PF3D7_1444800 fructose-bisphosphate aldolase in Plasmodium falciparum

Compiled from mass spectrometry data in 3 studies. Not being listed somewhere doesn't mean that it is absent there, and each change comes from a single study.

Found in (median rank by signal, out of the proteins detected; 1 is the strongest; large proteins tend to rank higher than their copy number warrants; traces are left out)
- cultured cells: rank 23 of 440 (1 study)
- cultured cells (Plasmodium falciparum with Homo sapiens): rank 140 of 2500 (1 study)

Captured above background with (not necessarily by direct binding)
- anti-HA immunoprecipitates from Plasmodium falciparum DiCre clone II3 parasites in human erythrocytes at 16 h post-invasion | PfAP2-P-3HA pull-down vs control pull-down | quantified only in PfAP2-P-3HA IP (n=3)